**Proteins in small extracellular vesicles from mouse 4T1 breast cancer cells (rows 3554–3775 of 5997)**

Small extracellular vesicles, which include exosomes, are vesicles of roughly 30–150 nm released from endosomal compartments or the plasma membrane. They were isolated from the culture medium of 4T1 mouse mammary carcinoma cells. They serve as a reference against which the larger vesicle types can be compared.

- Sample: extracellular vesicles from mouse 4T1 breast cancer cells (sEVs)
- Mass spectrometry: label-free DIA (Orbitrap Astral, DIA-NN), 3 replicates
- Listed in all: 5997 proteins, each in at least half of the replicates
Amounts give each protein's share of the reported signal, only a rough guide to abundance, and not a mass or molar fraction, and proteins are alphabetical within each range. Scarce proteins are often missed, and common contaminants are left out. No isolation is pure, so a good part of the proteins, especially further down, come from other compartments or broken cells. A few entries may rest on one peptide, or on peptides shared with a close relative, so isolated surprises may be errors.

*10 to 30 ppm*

| Symbol | Protein | Known location |
| --- | --- | --- |
| Aaas | Aladin | nucleus and nuclear pore complex |
| Abtb3 | Ankyrin repeat- and BTB/POZ domain-containing protein 3 | membrane |
| Acad11 | Acyl-CoA dehydrogenase family member 11 | peroxisome and mitochondrion |
| Adprs | ADP-ribosylhydrolase ARH3 | nucleus and cytoplasm |
| Afg2a | ATPase family gene 2 protein homolog A | cytoplasm and mitochondrion |
| Ajuba | LIM domain-containing protein ajuba | cytoplasm and cytoskeleton |
| Akap9 | A-kinase anchor protein 9 | Golgi and cytoplasm |
| Alyref | THO complex subunit 4 | nucleus and cytoplasm |
| Amigo2 | Amphoterin-induced protein 2 | cell membrane and nucleus |
| Apbb2 | Amyloid beta precursor protein binding family B member 2 | endoplasmic reticulum and Golgi |
| Arfrp1 | ADP-ribosylation factor-related protein 1 | Golgi |
| Arhgap22 | Rho GTPase-activating protein 22 | cytoplasm and nucleus |
| Arhgap32 | Rho GTPase-activating protein 32 | postsynaptic density and cell projection |
| Arid2 | AT-rich interactive domain-containing protein 2 | nucleus |
| Armh3 | Armadillo-like helical domain-containing protein 3 | Golgi and cytoplasm |
| Arpp19 | cAMP-regulated phosphoprotein 19 | cytoplasm |
| Aspscr1 | Tether containing UBX domain for GLUT4 | endomembrane system and endoplasmic reticulum |
| Atxn2l | Ataxin-2-like protein | membrane and cytoplasm |
| B3gat3 | Galactosylgalactosylxylosylprotein 3-beta-glucuronosyltransferase 3 | Golgi |
| Bccip | BRCA2 and CDKN1A-interacting protein | nucleus and cytoplasm |
| Brd7 | Bromodomain-containing protein 7 | nucleus and chromosome |
| Cbx1 | Chromobox protein homolog 1 | nucleus |
| Ccdc43 | Coiled-coil domain-containing protein 43 |  |
| Ccdc93 | Coiled-coil domain-containing protein 93 | early endosome |
| Cdc26 | Anaphase-promoting complex subunit CDC26 | nucleus |
| Cdc42bpg | Serine/threonine-protein kinase MRCK gamma | cytoplasm |
| Chmp1b2 | Charged multivesicular body protein 1B2 | cytoplasm and cytosol |
| Clpb | Mitochondrial disaggregase | mitochondrion |
| Cnih4 | Protein cornichon homolog 4 | membrane and endoplasmic reticulum |
| Cog6 | Conserved oligomeric Golgi complex subunit 6 | Golgi |
| Col6a2 | Collagen alpha-2(VI) chain | secreted and extracellular space |
| Csf1 | Macrophage colony-stimulating factor 1 | cell membrane and secreted |
| Ctr9 | RNA polymerase-associated protein CTR9 homolog | nucleus |
| Cux1 | Protein CASP | Golgi |
| Cxcl1 | Growth-regulated alpha protein | secreted |
| Daglb | Diacylglycerol lipase-beta | cell membrane |
| Dapk3 | Death-associated protein kinase 3 | nucleus and pml body |
| Dcakd | Dephospho-CoA kinase domain-containing protein |  |
| Dctn6 | Dynactin subunit 6 | cytoplasm and cytoskeleton |
| Ddhd2 | Triacylglycerol hydrolase DDHD2 | cytoplasm and cytosol |
| Ddx42 | ATP-dependent RNA helicase DDX42 | cytoplasm and nucleus |
| Ddx51 | ATP-dependent RNA helicase DDX51 | nucleus and nucleolus |
| Ddx56 | Probable ATP-dependent RNA helicase DDX56 | nucleus and nucleolus |
| Dennd10 | DENN domain-containing protein 10 | late endosome |
| Dhrs7b | Dehydrogenase/reductase SDR family member 7B | endoplasmic reticulum |
| Dhx58 | ATP-dependent RNA helicase DHX58 | cytoplasm |
| Dlg5 | Disks large homolog 5 | cell junction and cell membrane |
| Dph2 | 2-(3-amino-3-carboxypropyl)histidine synthase subunit 2 |  |
| Dph5 | Diphthine methyl ester synthase |  |
| Dtx3l | E3 ubiquitin-protein ligase DTX3L | cytoplasm and nucleus |
| Dtymk | Thymidylate kinase |  |
| Eci2 | Enoyl-CoA delta isomerase 2 | mitochondrion and peroxisome |
| Eed | Polycomb protein EED | nucleus and chromosome |
| Egfr | Epidermal growth factor receptor | cell membrane and endoplasmic reticulum |
| Epg5 | Ectopic P granules protein 5 homolog | cytoplasm and perinuclear region |
| Eri1 | 3'-5' exoribonuclease 1 | cytoplasm and nucleus |
| Eri3 | ERI1 exoribonuclease 3 |  |
| Fam167a | Protein FAM167A |  |
| Fam50a | Protein FAM50A | nucleus |
| Fam89b | Leucine repeat adapter protein 25 | cytoplasm and cell projection |
| Fhl1 | Four and a half LIM domains protein 1 | cytoplasm and nucleus |
| Fis1 | Mitochondrial fission 1 protein | mitochondrion and peroxisome |
| Fnbp1 | Formin-binding protein 1 | cytoplasm and cytoskeleton |
| Ftsj1 | tRNA (cytidine(32)/guanosine(34)-2'-O)-methyltransferase | cytoplasm and nucleus |
| Gatd1 | Glutamine amidotransferase-like class 1 domain-containing protein 1 | secreted and early endosome |
| Gbe1 | 1,4-alpha-glucan-branching enzyme |  |
| Gbp1 | Guanylate-binding protein 1 | cytoplasmic vesicle membrane and Golgi |
| Gfm1 | Elongation factor G, mitochondrial | mitochondrion |
| Gga3 | ADP-ribosylation factor-binding protein GGA3 | Golgi and endosome membrane |
| Glce | D-glucuronyl C5-epimerase | Golgi |
| Glyr1 | Cytokine-like nuclear factor N-PAC | nucleus and chromosome |
| Gnl2 | Nucleolar GTP-binding protein 2 | nucleus and nucleolus |
| Gnl3 | Guanine nucleotide-binding protein-like 3 | nucleus and nucleolus |
| Gpr108 | Protein GPR108 | Golgi |
| Gprc5b | G-protein coupled receptor family C group 5 member B | cell membrane and cytoplasmic vesicle membrane |
| Gpx1 | Glutathione peroxidase 1 | cytoplasm and mitochondrion |
| Grcc10 | Protein C10 | cytoplasm |
| Gstt3 | Glutathione S-transferase theta-3 | cytoplasm |
| Guk1 | Guanylate kinase | photoreceptor inner segment and cytoplasm |
| Hacd3 | Very-long-chain (3R)-3-hydroxyacyl-CoA dehydratase 3 | endoplasmic reticulum |
| Haus3 | HAUS augmin-like complex subunit 3 | cytoplasm and cytoskeleton |
| Hmga1 | High mobility group protein HMG-I/HMG-Y | nucleus and chromosome |
| Hnrnpa0 | Heterogeneous nuclear ribonucleoprotein A0 | nucleus |
| Hsd17b4 | Peroxisomal multifunctional enzyme type 2 | peroxisome |
| Hyi | Putative hydroxypyruvate isomerase |  |
| Ifih1 | Interferon-induced helicase C domain-containing protein 1 | cytoplasm and nucleus |
| Ints11 | Integrator complex subunit 11 | nucleus and cytoplasm |
| Ints8 | Integrator complex subunit 8 | nucleus and chromosome |
| Itpa | Inosine triphosphate pyrophosphatase | cytoplasm |
| Jtb | Protein JTB | membrane and mitochondrion |
| Kdsr | 3-ketodihydrosphingosine reductase | endoplasmic reticulum |
| Kif21a | Kinesin-like protein KIF21A | cytoplasm and cytoskeleton |
| Kifap3 | Kinesin-associated protein 3 |  |
| Klhdc8a | Kelch domain-containing protein 8A |  |
| Klhl20 | Kelch-like protein 20 | cytoplasm and perinuclear region |
| Lad1 | Ladinin-1 | secreted and extracellular space |
| Lats1 | Serine/threonine-protein kinase LATS1 | cytoplasm and cytoskeleton |
| Ldah | Lipid droplet-associated hydrolase | lipid droplet and endoplasmic reticulum |
| Lnx2 | Ligand of Numb protein X 2 |  |
| Ltbp3 | Latent-transforming growth factor beta-binding protein 3 | secreted and extracellular space |
| Mab21l4 | Protein mab-21-like 4 |  |
| Man2c1 | Alpha-mannosidase 2C1 | cytoplasm |
| Map3k5 | Mitogen-activated protein kinase kinase kinase 5 | cytoplasm and endoplasmic reticulum |
| Mcu | Calcium uniporter protein, mitochondrial | mitochondrion |
| Med12 | Mediator of RNA polymerase II transcription subunit 12 | nucleus |
| Med20 | Mediator of RNA polymerase II transcription subunit 20 | nucleus |
| Mfap3 | Microfibril-associated glycoprotein 3 | cell membrane |
| Mki67 | Proliferation marker protein Ki-67 | chromosome and nucleus |
| Mlf2 | Myeloid leukemia factor 2 | cytoplasm and nucleus |
| Mmp10 | Stromelysin-2 | secreted and extracellular space |
| Mob3a | MOB kinase activator 3A |  |
| Mpp2 | MAGUK p55 subfamily member 2 | cell projection and dendrite |
| Mrpl43 | Large ribosomal subunit protein mL43 | mitochondrion |
| Mtmr9 | Myotubularin-related protein 9 | cytoplasm and cell projection |
| Mtnd5 | NADH-ubiquinone oxidoreductase chain 5 | mitochondrion |
| Mycbp | c-Myc-binding protein | cytoplasm and nucleus |
| Mydgf | Myeloid-derived growth factor | secreted and endoplasmic reticulum |
| Nop10 | H/ACA ribonucleoprotein complex subunit 3 | nucleus and nucleolus |
| Npepl1 | Probable aminopeptidase NPEPL1 |  |
| Npr2 | Atrial natriuretic peptide receptor 2 | cell membrane |
| Nsa2 | Ribosome biogenesis protein NSA2 homolog | nucleus and nucleolus |
| Nudt9 | ADP-ribose pyrophosphatase, mitochondrial | mitochondrion |
| Nup160 | Nuclear pore complex protein Nup160 | nucleus and nuclear pore complex |
| Nup188 | Nucleoporin NUP188 | nucleus and nuclear pore complex |
| Nup98 | Nuclear pore complex protein Nup98-Nup96 | nucleus and nuclear pore complex |
| Orai1 | Calcium release-activated calcium channel protein 1 | cell membrane and basolateral cell membrane |
| P2rx4 | P2X purinoceptor 4 | cell membrane and lysosome |
| P3h3 | Prolyl 3-hydroxylase 3 | endoplasmic reticulum |
| Pafah2 | Platelet-activating factor acetylhydrolase 2, cytoplasmic | cytoplasm and membrane |
| Pah | Phenylalanine-4-hydroxylase |  |
| Pank1 | Pantothenate kinase 1 | nucleus and nucleolus |
| Pde6d | Retinal rod rhodopsin-sensitive cGMP 3',5'-cyclic phosphodiesterase subunit delta | cytoplasm and cytosol |
| Pdgfb | Platelet-derived growth factor subunit B | secreted |
| Pds5a | Sister chromatid cohesion protein PDS5 homolog A | nucleus |
| Pdzd11 | PDZ domain-containing protein 11 | cytoplasm and cell junction |
| Pelo | Protein pelota homolog | cytoplasm |
| Pepd | Xaa-Pro dipeptidase |  |
| Pfdn5 | Prefoldin subunit 5 | nucleus |
| Pik3r1 | Phosphatidylinositol 3-kinase regulatory subunit alpha |  |
| Pik3r2 | Phosphatidylinositol 3-kinase regulatory subunit beta |  |
| Pla2g15 | Lysosomal phospholipase A and acyltransferase | secreted and lysosome |
| Plek2 | Pleckstrin-2 | cell projection and lamellipodium membrane |
| Polr3c | DNA-directed RNA polymerase III subunit RPC3 | nucleus |
| Pon2 | Serum paraoxonase/arylesterase 2 | membrane |
| Ppp1r12b | Protein phosphatase 1 regulatory subunit 12B | cytoplasm and cytoskeleton |
| Ppp1r18 | Phostensin | cytoplasm and cytoskeleton |
| Prcp | Lysosomal Pro-X carboxypeptidase | lysosome |
| Prmt3 | Protein arginine N-methyltransferase 3 | cytoplasm and cytosol |
| Prss12 | Neurotrypsin | secreted |
| Ptk2b | Protein-tyrosine kinase 2-beta | cytoplasm and perinuclear region |
| Ptpn21 | Tyrosine-protein phosphatase non-receptor type 21 | cytoplasm and cytoskeleton |
| Pus3 | tRNA pseudouridine(38/39) synthase | nucleus |
| Qrich1 | Transcriptional regulator QRICH1 | nucleus and cytoplasm |
| Qsox2 | Sulfhydryl oxidase 2 | membrane |
| Rabgef1 | Rab5 GDP/GTP exchange factor | cytoplasm and early endosome |
| Rac3 | Ras-related C3 botulinum toxin substrate 3 | cytoplasm and endomembrane system |
| Rbbp5 | Retinoblastoma-binding protein 5 | nucleus |
| Rbfox2 | RNA binding protein fox-1 homolog 2 | nucleus and cytoplasm |
| Rbm4 | RNA-binding protein 4 | nucleus and nucleolus |
| Retreg2 | Reticulophagy regulator 2 | endoplasmic reticulum |
| Retreg3 | Reticulophagy regulator 3 | endoplasmic reticulum |
| Ric8a | Chaperone Ric-8A | cytoplasm and cell cortex |
| Ripk1 | Receptor-interacting serine/threonine-protein kinase 1 | cytoplasm and cell membrane |
| Rpa2 | Replication protein A 32 kDa subunit | nucleus and pml body |
| Rpap3 | RNA polymerase II-associated protein 3 |  |
| Rrbp1 | Ribosome-binding protein 1 | endoplasmic reticulum |
| Rtkn | Rhotekin |  |
| Sar1a | Small COPII coat GTPase SAR1A | endoplasmic reticulum and Golgi |
| Sdf2l1 | Stromal cell-derived factor 2-like protein 1 | endoplasmic reticulum |
| Sec14l2 | SEC14-like protein 2 | cytoplasm and nucleus |
| Sepsecs | O-phosphoseryl-tRNA(Sec) selenium transferase | cytoplasm |
| Septin10 | Septin-10 | cytoplasm and cytoskeleton |
| Serpina3k | Serine protease inhibitor A3K | secreted |
| Sft2d2 | Vesicle transport protein SFT2B | membrane |
| Sh3glb1 | Endophilin-B1 | cytoplasm and Golgi |
| Slc12a6 | Solute carrier family 12 member 6 | cell membrane and basolateral cell membrane |
| Slc19a1 | Reduced folate transporter | cell membrane and apical cell membrane |
| Slc39a1 | Zinc transporter ZIP1 | cell membrane and endoplasmic reticulum |
| Smcr8 | Guanine nucleotide exchange protein SMCR8 | cytoplasm and nucleus |
| Snrpa | U1 small nuclear ribonucleoprotein A | nucleus |
| Snw1 | SNW domain-containing protein 1 | nucleus |
| Spp1 | Osteopontin | secreted |
| Spry2 | Protein sprouty homolog 2 | cytoplasm and cytoskeleton |
| Sptlc1 | Serine palmitoyltransferase 1 | endoplasmic reticulum |
| Srrm2 | Serine/arginine repetitive matrix protein 2 | nucleus |
| Stk38l | Serine/threonine-protein kinase 38-like | cytoplasm and cytoskeleton |
| Synj1 | Synaptojanin-1 | cytoplasm and perinuclear region |
| Tanc2 | Protein TANC2 | cell projection and dendritic spine |
| Taok2 | Serine/threonine-protein kinase TAO2 | cytoplasmic vesicle membrane and cytoplasm |
| Tbc1d1 | TBC1 domain family member 1 | nucleus |
| Tbck | TBC domain-containing protein kinase-like protein | cytoplasm and cytoskeleton |
| Tbl1x | F-box-like/WD repeat-containing protein TBL1X | nucleus |
| Tgfbr3 | Transforming growth factor beta receptor type 3 | cell membrane and secreted |
| Thbs3 | Thrombospondin-3 |  |
| Thoc3 | THO complex subunit 3 | nucleus |
| Thumpd1 | THUMP domain-containing protein 1 |  |
| Tmco6 | Transmembrane and coiled-coil domain-containing protein 6 | membrane |
| Tmem214 | Transmembrane protein 214 | endoplasmic reticulum |
| Tmem50b | Transmembrane protein 50B | endoplasmic reticulum and Golgi |
| Tmprss4 | Transmembrane protease serine 4 | cell membrane and secreted |
| Top3b | DNA topoisomerase 3-beta-1 |  |
| Traf1 | TNF receptor-associated factor 1 | cytoplasm |
| Trappc10 | Trafficking protein particle complex subunit 10 | Golgi |
| Trappc11 | Trafficking protein particle complex subunit 11 | Golgi |
| Trnt1 | CCA tRNA nucleotidyltransferase 1, mitochondrial | mitochondrion and cytoplasm |
| Trpv6 | Transient receptor potential cation channel subfamily V member 6 | cell membrane |
| Tsen34 | tRNA-splicing endonuclease subunit Sen34 | nucleus and nucleolus |
| Tspan2 | Tetraspanin-2 | membrane |
| Ttc39b | Tetratricopeptide repeat protein 39B |  |
| Ube2v2 | Ubiquitin-conjugating enzyme E2 variant 2 |  |
| Ubxn7 | UBX domain-containing protein 7 | nucleus |
| Unc119b | Protein unc-119 homolog B | cell projection and cilium |
| Ust | Uronyl 2-sulfotransferase | Golgi |
| Utp25 | U3 small nucleolar RNA-associated protein 25 homolog | nucleus and nucleolus |
| Vangl2 | Vang-like protein 2 | cell membrane |
| Vcpip1 | Deubiquitinating protein VCPIP1 | nucleus and cytoplasm |
| Vps45 | Vacuolar protein sorting-associated protein 45 | Golgi and endosome membrane |
| Wnt10a | Protein Wnt-10a | secreted and extracellular space |
| Ypel5 | Protein yippee-like 5 | nucleus and cytoplasm |
| Zc2hc1a | Zinc finger C2HC domain-containing protein 1A |  |
| Zcchc10 | Zinc finger CCHC domain-containing protein 10 |  |
| Znrd2 | Protein ZNRD2 | cytoplasm |